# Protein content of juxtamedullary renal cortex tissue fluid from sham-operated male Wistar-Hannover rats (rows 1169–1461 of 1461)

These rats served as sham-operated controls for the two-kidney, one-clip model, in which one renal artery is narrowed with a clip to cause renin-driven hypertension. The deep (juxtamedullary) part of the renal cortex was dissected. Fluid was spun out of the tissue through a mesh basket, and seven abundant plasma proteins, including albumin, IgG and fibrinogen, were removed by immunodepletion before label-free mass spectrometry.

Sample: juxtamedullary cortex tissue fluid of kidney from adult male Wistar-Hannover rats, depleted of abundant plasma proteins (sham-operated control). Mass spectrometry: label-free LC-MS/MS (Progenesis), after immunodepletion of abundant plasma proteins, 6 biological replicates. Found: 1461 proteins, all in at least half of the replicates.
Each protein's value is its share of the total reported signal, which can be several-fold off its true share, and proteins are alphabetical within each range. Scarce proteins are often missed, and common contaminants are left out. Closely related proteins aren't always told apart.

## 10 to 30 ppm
* Abcc4, ATP-binding cassette subfamily C member 4 [F1M3J4]
* Acly, ATP-citrate synthase [P16638]
* Acot4, Protein Acot4 (RCG20987) [D3ZIQ1]
* Acsf3, Protein Acsf3 (Similar to C50H11.1, isoform CRA_a) [D3ZUX7]
* Akr1c9, 3-alpha-hydroxysteroid dehydrogenase [P23457]
* Ap1m1, AP-1 complex subunit mu-1 [Q32Q06]
* Ap2a1, Adaptor protein complex AP-2, alpha 1 subunit (Predicted) (Protein Ap2a1) [D3ZUY8]
* Ap2m1, AP-2 complex subunit mu [P84092]
* Ap3b1, Adaptor-related protein complex 3, beta 1 subunit (Predicted), isoform CRA_b (Protein Ap3b1) [D3ZIF5]
* Apoa1, Apolipoprotein A-I [P04639]
* Arf4, ADP-ribosylation factor 4 [P61751]
* Arrb1, Beta-arrestin-1 [P29066]
* As3mt, Arsenite methyltransferase [Q8VHT6]
* Aspg, 60 kDa lysophospholipase [O88202]
* Auh, Methylglutaconyl-CoA hydratase, mitochondrial [F1LU71]
* Calu, Calumenin (RCG28015, isoform CRA_b) [G3V6S3]
* Cars2, Protein Cars2 (RGD1311612 protein) [B2GV57]
* Cfh, Protein Cfh [F1M983]
* Chd4, Protein Chd4 [E9PU01]
* Col4a2, Protein Col4a2 [F1M6Q3]
* Coq9, Ubiquinone biosynthesis protein COQ9, mitochondrial [Q68FT1]
* Cpt2, Carnitine O-palmitoyltransferase 2, mitochondrial [P18886]
* Csad, Cysteine sulfinic acid decarboxylase [Q64611]
* Csde1, Cold shock domain-containing protein E1 [P18395]
* Cyb5r2, NADH-cytochrome b5 reductase 2 [Q6AY12]
* Dhx15, DEAH (Asp-Glu-Ala-His) box polypeptide 15 (Predicted), isoform CRA_b (Protein Dhx15) [D3ZD97]
* Dpysl3, Dihydropyrimidinase-related protein 3 [Q62952]
* Dync1h1, Cytoplasmic dynein 1 heavy chain 1 [P38650]
* Eif3e, Eukaryotic translation initiation factor 3 subunit E [Q641X8]
* F1LMQ3, 26S proteasome non-ATPase regulatory subunit 8
* F2, Prothrombin [P18292]
* Fadd, FADD/MORT1 protein with death effector domain (Fas (TNFRSF6)-associated via death domain) (Fas death domain associated protein) (Protein Fadd) [Q8R2E7]
* Fkbp5, FK506 binding protein 5 (Protein Fkbp5) (RCG60597) [Q5U2T9]
* Gbp4, Protein Gbp4 (RCG28728, isoform CRA_b) [D3ZQL3]
* Gimap4, GIMAP4 (GTPase IMAP family member 4) (GTPase, IMAP family member 4) [Q6IRE3]
* Glrx5, Glutaredoxin 5 homolog (S. cerevisiae) (Predicted), isoform CRA_b (Protein Glrx5) [D4ADD7]
* Gls, Glutaminase kidney isoform, mitochondrial [P13264]
* Gnpnat1, Gnpnat1 protein (Protein Gnpnat1) (Similar to EMeg32 protein (Predicted), isoform CRA_b) [B1H249]
* Gosr2, Golgi SNAP receptor complex member 2 [O35165]
* Gpd1l, Protein Gpd1l [D3ZAP9]
* Gps1, COP9 signalosome complex subunit 1 [P97834]
* Gspt1, G1 to S phase transition 1 (Protein Gspt1) (Protein LOC100911685) [Q6AYD5]
* Gstm4, Glutathione S-transferase Mu 4 [Q5BK56]
* Hadhb, Trifunctional enzyme subunit beta, mitochondrial [Q60587]
* Hdgf, Hepatoma-derived growth factor [Q8VHK7]
* Hmgb2, High mobility group protein B2 [P52925]
* Hs1bp3, Protein Hs1bp3 [D4A6D9]
* Ilk, Scaffold protein ILK [Q99J82]
* Impa2, Inositol monophosphatase 2 [Q8CIN7]
* Jup, Junction plakoglobin [Q6P0K8]
* LOC100360750, Protein LOC100360750 (Protein Lsm6) (RCG51654, isoform CRA_a) (RCG63582, isoform CRA_b) [D3ZG07]
* LOC100365502, Protein LOC100365502 [F1LXE5]
* LOC100912106, Protein LOC100912106 (RCG53732, isoform CRA_a) [D4ADF5]
* LOC684352, Protein LOC684352 (Protein tyrosine kinase 9-like (A6-related protein) (Predicted), isoform CRA_b) (Ptk9l protein) [B0BMY7]
* Lsm12, Protein Lsm12 (Putative uncharacterized protein RGD1309441_predicted) [D4A8G0]
* Lsm4, LSM4 homolog, U6 small nuclear RNA associated (S. cerevisiae) (Predicted), isoform CRA_a (Protein Lsm4) [D4A2C6]
* Lypla2, Acyl-protein thioesterase 2 [Q9QYL8]
* Mapre2, Microtubule-associated protein RP/EB family member 2 [Q3B8Q0]
* Mecr, Enoyl-[acyl-carrier-protein] reductase, mitochondrial [Q9Z311]
* Metap2, Methionine aminopeptidase 2 [P38062]
* Mrpl12, Protein Mrpl12 [D3ZXF9]
* Myg1, MYG1 exonuclease [Q641W2]
* Nhlrc2, NHL repeat containing 2 (Predicted) (Protein Nhlrc2) [D3ZLM5]
* Niban2, Protein Niban 2 [B4F7E8]
* Nsf, Vesicle-fusing ATPase [Q9QUL6]
* Osbpl1a, Oxysterol-binding protein-related protein 1 [Q8K4M9]
* Pabpn1, Poly(A) binding protein, nuclear 1, isoform CRA_a (Protein Pabpn1) [G3V7Z8]
* Pafah1b3, Platelet-activating factor acetylhydrolase IB subunit alpha1 [O35263]
* Parp1, Poly [ADP-ribose] polymerase 1 [P27008]
* Pcbd2, Protein Pcbd2 [M0RCX0]
* Pcbp3, Poly(RC) binding protein 3 (Protein Pcbp3) [Q6AY48]
* Pdcd10, Programmed cell death protein 10 [Q6NX65]
* Pdk2, [Pyruvate dehydrogenase (acetyl-transferring)] kinase isozyme 2, mitochondrial [Q64536]
* Pex19, Peroxisomal biogenesis factor 19 [Q9QYU1]
* Pfdn5, Prefoldin 5 (Predicted), isoform CRA_a (Prefoldin subunit 5) (Protein Pfdn5) [B5DFN4]
* Plod2, Procollagen-lysine,2-oxoglutarate 5-dioxygenase 2 (RCG25923, isoform CRA_a) [D3ZQR7]
* Pmpca, Mitochondrial-processing peptidase subunit alpha [P20069]
* Por, NADPH--cytochrome P450 reductase [P00388]
* Ppp1r14b, Protein phosphatase 1 regulatory subunit 14B [Q8K3F3]
* Prmt1, Protein arginine N-methyltransferase 1 [Q63009]
* Psmb10, Proteasome subunit beta type-10 [Q4KM35]
* Psmb8, Proteasome subunit beta type-8 [P28064]
* Psmd5, Proteasome (Prosome, macropain) 26S subunit, non-ATPase, 5 (Predicted), isoform CRA_a (Protein Psmd5) [G3V8G2]
* Ptpn11, Tyrosine-protein phosphatase non-receptor type 11 [P41499]
* Ptpn6, Tyrosine-protein phosphatase non-receptor type 6 [P81718]
* Rab35, Ras-related protein Rab-35 [Q5U316]
* Rab5a, Ras-related protein Rab-5A [M0RC99]
* Rab8a, Ras-related protein Rab-8A [P35280]
* Rbbp7, Histone-binding protein RBBP7 [Q71UF4]
* Rbks, Protein Rbks (Ribokinase (Predicted), isoform CRA_a) [D3ZVU4]
* Rbm39, Protein LOC100363776 (Protein LOC100910882) (RNA binding motif protein 39) (RNA-binding region (RNP1, RRM) containing 2, isoform CRA_f) [Q5BJP4]
* Rdx, Protein Rdx [E9PT65]
* Rexo2, Oligoribonuclease, mitochondrial [Q5U1X1]
* Rpl17, Large ribosomal subunit protein uL22 [P24049]
* Rpl9, Large ribosomal subunit protein uL6 [P17077]
* Rps18, Small ribosomal subunit protein uS13 [P62271]
* Rps21, Small ribosomal subunit protein eS21 [P05765]
* Rps3a, Small ribosomal subunit protein eS1 [P49242]
* Rps4x, Small ribosomal subunit protein eS4 [P62703]
* Rps9, Small ribosomal subunit protein uS4 [P29314]
* Rufy3, Protein RUFY3 [Q5FVJ0]
* Sae1, SUMO-activating enzyme subunit 1 [Q6AXQ0]
* Sars1, Serine--tRNA ligase, cytoplasmic [Q6P799]
* Serpina4, Serpin family A member 4 [Q5M8C3]
* Serpinb9, Protein Serpinb9 (RCG43931) (Serine (Or cysteine) peptidase inhibitor, clade B, member 9) [Q6AYF8]
* Slc7a13, Solute carrier family 7 member 13 [Q5RKI7]
* Snrnp200, U5 small nuclear ribonucleoprotein 200 kDa helicase [F1LNJ2]
* Snx3, Sorting nexin-3 [Q5U211]
* Spon1, Spondin-1 [P35446]
* Stam, Protein Stam (RCG55706) (Signal transducing adaptor molecule (SH3 domain and ITAM motif) 1) [B5DF55]
* Stard5, Protein Stard5 (Similar to StAR-related protein 1-4E (Predicted), isoform CRA_a) [D3ZN38]
* Stat3, Signal transducer and activator of transcription 3 [P52631]
* Sumo1, Small ubiquitin-related modifier 1 [Q5I0H3]
* Timm44, Mitochondrial import inner membrane translocase subunit TIM44 [O35094]
* Tjp1, Protein Tjp1 (Tight junction protein 1 (Predicted)) [F1M4A0]
* Tmod3, Protein Tmod3 (RCG25684, isoform CRA_a) (Tropomodulin 3) [Q6AXW2]
* Tollip, Toll-interacting protein [A2RUW1]
* Tpm1/Tpm2, Tropomyosin alpha-1 chain [P04692]
* Tpr, Nucleoprotein TPR [F1MA98]
* Ttc36, Tetratricopeptide repeat protein 36 [Q66H45]
* Txndc5, Protein Txndc5 (RCG43947) [D3ZZC1]
* Uap1l1, Protein Uap1l1 (Uap1l1 protein) [B5DEH4]
* Ubxn1, UBX domain-containing protein 1 [Q499N6]
* Uchl1, Ubiquitin carboxyl-terminal hydrolase isozyme L1 [Q00981]
* Usp7, Ubiquitin carboxyl-terminal hydrolase 7 [Q4VSI4]
* Wfdc2, WAP four-disulfide core domain protein 2 [Q8CHN3]
* Zbed5, Protein Zbed5 (RCG21454) [D3ZTR5]

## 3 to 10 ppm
* Acot7, Cytosolic acyl coenzyme A thioester hydrolase [Q64559]
* Acot9, Acyl-CoA thioesterase 9 (Protein Acot9) (Similar to acyl-CoA thioesterase, isoform CRA_b) [Q5U2X8]
* Adprh, ADP-ribosylhydrolase ARH1 [Q02589]
* Adprhl2, ADP-ribosylhydrolase like 2 (ADP-ribosylhydrolase like 2 (Predicted)) (Protein Adprhl2) [B0K017]
* Aif1l, Protein Aif1l (Similar to ionized calcium binding adapter molecule 2 (Iba2) (Predicted)) [D3ZRD9]
* Aimp2, Aminoacyl tRNA synthase complex-interacting multifunctional protein 2 [Q32PX2]
* Akr1c18, Aldo-keto reductase family 1 member C18 [P51652]
* Ap3d1, Adaptor-related protein complex 3, delta 1 subunit, isoform CRA_b (Ap3d1 protein) (Protein Ap3d1) [B5DFK6]
* Appl1, Protein Appl1 [D3ZWA8]
* Bax, Apoptosis regulator BAX [Q63690]
* Bgn, Biglycan [P47853]
* Btd, Biotinidase [Q5FVF9]
* C6, Complement component C6 [Q811M5]
* C7, Oxidation resistance protein 1 [F1M7F8]
* C8a, Complement component 8, alpha polypeptide (Predicted) (Protein C8a) [D3ZWD6]
* Ca1, Carbonic anhydrase 1 [B0BNN3]
* Cald1, Non-muscle caldesmon [Q62736]
* Cars, Cysteinyl-tRNA synthetase (Predicted), isoform CRA_b (Protein Cars) [G3V9K0]
* Cct5, T-complex protein 1 subunit epsilon [Q68FQ0]
* Cdh1, Cadherin-1 [Q9R0T4]
* Ces2c, Acylcarnitine hydrolase [O70631]
* Cfd, Complement factor D [P32038]
* Cfhr1, Complement component factor h-like 1 (Protein Cfhr1) [Q5I0M3]
* Cgnl1, Protein Cgnl1 (Similar to KIAA1749 protein (Predicted), isoform CRA_a) [D4A3V5]
* Clns1a, Methylosome subunit pICln [Q04753]
* Cnbp, CCHC-type zinc finger nucleic acid binding protein [P62634]
* Col22a1, Protein Col22a1 [F1M897]
* Cops5, COP9 signalosome complex subunit 5 [Q4KM69]
* Cpb2, Carboxypeptidase B2 [Q9EQV9]
* Crip1, Cysteine-rich protein 1 [P63255]
* Cse1l, Chromosome segregation 1-like (S. cerevisiae) (Predicted) (Protein Cse1l) [D3ZPR0]
* Csk, Tyrosine-protein kinase CSK [P32577]
* Dars1, Aspartate--tRNA ligase, cytoplasmic [P15178]
* Des, Desmin [P48675]
* Dguok, Deoxyguanosine kinase (Predicted), isoform CRA_a (Protein Dguok) [D3ZDE4]
* Dnajc3, DnaJ homolog subfamily C member 3 [Q9R0T3]
* Dnm1l, Dynamin-1-like protein [O35303]
* Dpy30, AIP1, isoform CRA_a (Protein dpy-30 homolog) [G3V946]
* Dpyd, Dihydropyrimidine dehydrogenase [NADP(+)] [O89000]
* Dynll1, Dynein light chain 1, cytoplasmic [P63170]
* Egfr, Epidermal growth factor receptor, isoform CRA_b (Protein Egfr) [G3V6K6]
* Epb4.1, Protein Epb4.1 [D3ZIP3]
* Eps15l1, Epidermal growth factor receptor pathway substrate 15-like 1 (Protein Eps15l1) [D3ZJR1]
* Eps8, Epidermal growth factor receptor kinase substrate 8 [F1M3L7]
* F1M8F5, Serine (or cysteine) peptidase inhibitor, clade A, member 3A
* Fam98b, Protein Fam98b [D4AE02]
* Fn1, Fibronectin [P04937]
* Gnpda2, Glucosamine-6-phosphate deaminase 2 (Glucosamine-6-phosphate deaminase 2 (Predicted), isoform CRA_a) (Protein Gnpda2) [B5DEZ6]
* Gsk3a, Glycogen synthase kinase-3 alpha [P18265]
* Gstm5, Glutathione S-transferase Mu 5 [Q9Z1B2]
* Guk1, Guanylate kinase 1, isoform CRA_a (Protein Guk1) [E9PTV0]
* Hddc2, HD domain containing 2 (Predicted), isoform CRA_b (Protein Hddc2) [D3ZKT8]
* Hgs, Hepatocyte growth factor-regulated tyrosine kinase substrate [Q9JJ50]
* Hmbs, Hydroxymethylbilane synthase (Porphobilinogen deaminase) [Q5M893]
* Ifi30, Gamma-interferon-inducible lysosomal thiol reductase [Q499T2]
* Ifi47, Protein Ifi47 [F1MAC0]
* Il1rap, Interleukin-1 receptor accessory protein [Q63621]
* Ipo7, Importin 7 (Predicted), isoform CRA_c (Protein Ipo7) [D4AE96]
* Ka11, Protein Ka11 [Q6IFU9]
* Kpna6, Importin subunit alpha [F1LT58]
* Lamb2, Laminin subunit beta-2 [P15800]
* Letm1, Mitochondrial proton/calcium exchanger protein [Q5XIN6]
* LOC100366237, Protein LOC100366237 (RCG32197, isoform CRA_a) [M0R5N4]
* LOC100912012, Protein LOC100912012 (RCG25681) [D3ZUU6]
* LOC100912610, Uncharacterized protein [D4A774]
* LOC120096209, glyceraldehyde-3-phosphate dehydrogenase (phosphorylating) [F1M4G6]
* LOC287167, Alpha globin (Protein LOC287167) (RCG33691) [Q63910]
* LOC299567, Protein LOC299567 [M0R485]
* M0R5H9, Uncharacterized protein
* Map4, Microtubule-associated protein 4 [Q5M7W5]
* Mars, Protein Mars [D3Z941]
* Mpp6, Mpp6 protein (Protein Mpp6) (RCG52465, isoform CRA_b) [B5DFE0]
* Mrc2, C-type mannose receptor 2 [Q4TU93]
* Mrps36, Uncharacterized protein [D3ZZ41]
* Naa15, NMDA receptor-regulated gene 1 (Predicted), isoform CRA_b (Protein Naa15) [D3ZD89]
* Nudt5, ADP-sugar pyrophosphatase [Q6AY63]
* Pak2, Serine/threonine-protein kinase PAK 2 [Q64303]
* Parp3, Poly (ADP-ribose) polymerase family, member 3 (Protein Parp3) [Q5U2U3]
* Pcna, Proliferating cell nuclear antigen [P04961]
* Pdia4, Protein disulfide isomerase associated 4 (Protein disulfide-isomerase A4) [G3V6T7]
* Pgam2, Phosphoglycerate mutase 2 [P16290]
* Pigr, Polymeric immunoglobulin receptor [P15083]
* Pir, Pirin [Q5M827]
* Plau, Urokinase-type plasminogen activator [P29598]
* Pld3, 5'-3' exonuclease PLD3 [Q5FVH2]
* Pld4, Protein Pld4 (Similar to phospholipase D family, member 4) [G3V904]
* Ppm1f, Protein phosphatase 1F [Q9WVR7]
* Ppm1g, Protein phosphatase 1G [F1LNI5]
* Ppp1ca, Serine/threonine-protein phosphatase PP1-alpha catalytic subunit [P62138]
* Ppp1r12a, Protein phosphatase 1 regulatory subunit 12A [Q10728]
* Prcp, Protein Prcp [D4AA31]
* Prkaca, cAMP-dependent protein kinase catalytic subunit alpha [P27791]
* Prkacb, cAMP-dependent protein kinase catalytic subunit beta [P68182]
* Ptbp3, Polypyrimidine tract-binding protein 3 [Q9Z118]
* Ptma, Prothymosin alpha [P06302]
* Ptp4a2, Protein tyrosine phosphatase type IVA 2 [Q6P9X4]
* Purb, Transcriptional regulator protein Pur-beta [Q68A21]
* Pygl, Glycogen phosphorylase, liver form [P09811]
* Rab10, RAB10, member RAS oncogene family (RAB10, member RAS oncogene family, isoform CRA_a) (Ras-related protein Rab-10) [Q5RKJ9]
* Raly, Protein Raly [E9PTI6]
* Rbbp4, Protein Rbbp4 (RCG30896) (Rbbp4 protein) [B5DFB2]
* Rbm8a, RNA-binding protein 8A [Q27W01]
* Rbpms, RNA-binding protein with multiple splicing [A0A8I6G705]
* Rcc2, Protein Rcc2 [F1LVV4]
* Rcn1, Protein Rcn1 (Reticulocalbin 1 (Predicted), isoform CRA_a) [D3ZUB0]
* Rnase4, Ribonuclease 4 [O55004]
* Rpl27, Large ribosomal subunit protein eL27 [P61354]
* Rpl32, Large ribosomal subunit protein eL32 [P62912]
* Rps20, Small ribosomal subunit protein uS10 [P60868]
* Rps6ka3, Ribosomal protein S6 kinase (EC 2.7.11.1) [D3Z8E0]
* Rraga, Ras-related GTP-binding protein A [Q63486]
* Rragd, Protein Rragd (Ras-related GTP binding D) (Ras-related GTP binding D (Predicted), isoform CRA_b) [B2RZ38]
* Ryr2, Ryanodine receptor 2 [B0LPN4]
* Sephs2, Protein Sephs2 (RCG40148) (Selenophosphate synthetase 2) [A1A5S4]
* Serbp1, SERPINE1 mRNA-binding protein 1 [Q6AXS5]
* Serpina6, Corticosteroid-binding globulin [P31211]
* Serpind1, Heparin cofactor 2 [Q64268]
* Sf3a3, Protein Sf3a3 (Splicing factor 3a, subunit 3) [Q4KLI7]
* Sf3b2, Protein Sf3b2 (Splicing factor 3b, subunit 2 (Predicted), isoform CRA_a) [D3ZMS1]
* Sfn, Protein LOC679816 (RCG31390) [G3V9A3]
* Sntb2, Protein Sntb2 [D3ZMX6]
* Sod3, Extracellular superoxide dismutase [Cu-Zn] [Q08420]
* Srm, Protein LOC100364487 (Protein LOC100912604) (Spermidine synthase) [Q99MI5]
* Tln2, Protein Tln2 [D3ZA84]
* Tprkb, Protein LOC100910911 (TP53RK-binding protein) (Tp53rk binding protein, isoform CRA_a) [G3V805]
* Tubb5, Tubulin beta-5 chain [P69897]
* Txndc12, Thioredoxin domain-containing protein 12 [Q498E0]
* Uba2, Protein Uba2 [F1LS72]
* Uggt1, UDP-glucose:glycoprotein glucosyltransferase 1 [Q9JLA3]
* Yes1/Src/Lck/…, Tyrosine-protein kinase Yes [F1LM93]
* Zyx, Protein Zyx [D4A7U1]

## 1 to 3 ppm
* Aldh1b1, Aldehyde dehydrogenase X, mitochondrial [Q66HF8]
* Arhgap18, Protein Arhgap18 (Rho GTPase activating protein 18 (Predicted), isoform CRA_a) [F1LXP8]
* C8b, Complement component C8 beta chain [P55314]
* C8g, Complement component 8, gamma polypeptide (Predicted), isoform CRA_a (Protein C8g) [D3ZPI8]
* Cast, Calpastatin [P27321]
* Cirbp, Cold-inducible RNA-binding protein [P60825]
* Clic5, Chloride intracellular channel protein 5 [Q9EPT8]
* Crip2, Cysteine-rich protein 2 [P36201]
* Eif1, Eukaryotic translation initiation factor 1 (Protein Eif1l1) (RCG33041, isoform CRA_b) [B0K008]
* Eif1ax, Eukaryotic translation initiation factor 1A, Y-linked (Protein Eif1ax) (Similar to eukaryotic translation initiation factor 1A, Y-linked (Predicted)) [B5DF60]
* F12, Coagulation factor XII [D3ZTE0]
* Fermt3, Fermt3 protein (Protein Fermt3) [B2GVB9]
* Fnta, Protein farnesyltransferase/geranylgeranyltransferase type-1 subunit alpha [Q04631]
* Gmpr, GMP reductase 1 [Q9Z244]
* Gpnmb, Transmembrane glycoprotein NMB [Q6P7C7]
* Khsrp, Far upstream element-binding protein 2 [Q99PF5]
* Mt2, Metallothionein-2 [P04355]
* Palm, Paralemmin-1 [Q920Q0]
* Plekha5, Protein Plekha5 [E9PTG5]
* Podxl, Podocalyxin [Q9WTQ2]
* Postn, Periostin, osteoblast specific factor (Predicted), isoform CRA_a (Protein Postn) [D3ZAF5]
* Psip1, PC4 and SFRS1-interacting protein [Q812D1]
* Ptms, Parathymosin [P04550]
* Septin9, Septin-9 [Q9QZR6]
* Serpina1, Alpha-1-antiproteinase [P17475]
* Serpina10, Protein Z-dependent protease inhibitor [Q62975]
* Serpinh1, Serine (Or cysteine) proteinase inhibitor, clade H, member 1, isoform CRA_b (Serpin H1) (Serpinh1 protein) [Q5RJR9]
* Smarcc1, Protein Smarcc1 (SWI/SNF related, matrix associated, actin dependent regulator of chromatin, subfamily c, member 1 (Predicted), isoform CRA_b) [D3ZJU5]
* Srp68, Signal recognition particle subunit SRP68 (SRP68) [B2RYI2]

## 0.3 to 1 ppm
* H1-4, Histone H1.4 [P15865]
* LOC360919, Protein LOC360919 [F7FAY5]
* LOC684828, Protein LOC684828 [M0R7B4]
* Rcsd1, Protein Rcsd1 (RCSD domain containing 1 (Predicted), isoform CRA_b) [F1M4V3]

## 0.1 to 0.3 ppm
* Ndufv3, NADH dehydrogenase (Ubiquinone) flavoprotein 3-like, isoform CRA_a (NADH dehydrogenase [ubiquinone] flavoprotein 3, mitochondrial) [G3V644]
* Nucb1, Nucleobindin-1 [Q63083]